== Chst12 (Carbohydrate sulfotransferase) in Rattus norvegicus ==

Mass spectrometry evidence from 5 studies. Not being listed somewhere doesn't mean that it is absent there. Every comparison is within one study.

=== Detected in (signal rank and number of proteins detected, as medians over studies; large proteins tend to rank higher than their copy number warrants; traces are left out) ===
- bone marrow mesenchymal stromal cells	#4100 of 7300 (1 study)
- neurointermediate lobe of pituitary	#4900 of 7000 (1 study)

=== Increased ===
- lung tissue of rats; 3 h after oleic acid vs before treatment: 1.9x (n=3)
- primary cells from DMBA-induced mammary tumours of female Wistar rats, expanded in culture; 3D spheroid culture vs 2D monolayer culture: 1.6x (n=5)

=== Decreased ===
- angiotumoroids of primary rat breast tumor cells co-cultured with adipose-derived microvascular fragments in low-attachment culture vs spheroids of primary rat breast tumor cells grown in low-attachment culture; angiotumoroid (tumor cells plus microvascular fragments) vs tumor cell spheroid: 1.9x (n=4)
- angiotumoroids of primary rat breast tumor cells co-cultured with adipose-derived microvascular fragments in low-attachment culture vs spheroids of rat adipose-derived microvascular fragments grown in low-attachment culture; angiotumoroid (tumor cells plus microvascular fragments) vs microvascular fragment spheroid: 2.3x (n=4)